== Homo sapiens DUSP8 (Dual specificity protein phosphatase 8) [Q13202] ==

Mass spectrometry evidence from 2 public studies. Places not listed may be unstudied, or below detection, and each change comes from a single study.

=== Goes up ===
day 7 of neuronal induction vs undifferentiated iPSCs, in human iPSC-derived cells carrying doxycycline-inducible NGN2, cultured feeder-free: quantified only in Day 7 neurons (n=3)
day 14 of neuronal induction vs undifferentiated iPSCs, in human iPSC-derived cells carrying doxycycline-inducible NGN2, cultured feeder-free: quantified only in Day 14 neurons (n=3)

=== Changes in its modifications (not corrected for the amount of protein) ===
S353 phosphorylation (Q13202): 10% serum (10 min) vs untreated, in human DLD-1 cells: 3.5-fold higher (n=4)
S395 phosphorylation (Q13202): 10% serum (10 min) vs untreated, in human BT-474 cells: 2-fold lower (n=4)
T363 phosphorylation (Q13202): 10% serum (10 min) vs untreated, in human DLD-1 cells: 3.6-fold higher (n=4)